== Drosophila melanogaster Bifunctional heparan sulfate N-deacetylase/N-sulfotransferase (sfl) ==

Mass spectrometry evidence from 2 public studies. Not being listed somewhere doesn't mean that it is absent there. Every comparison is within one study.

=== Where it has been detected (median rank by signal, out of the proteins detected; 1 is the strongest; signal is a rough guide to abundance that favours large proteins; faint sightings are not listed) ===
- prepupa; #4100 of 6900 (1 study)

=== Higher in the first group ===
- P. entomophila infection (6 h) vs uninfected [dissected guts of adult male Drosophila melanogaster]: 1.7x (n=5)
- P. entomophila infection (16 h) vs uninfected [dissected guts of adult male Drosophila melanogaster]: 1.9x (n=5)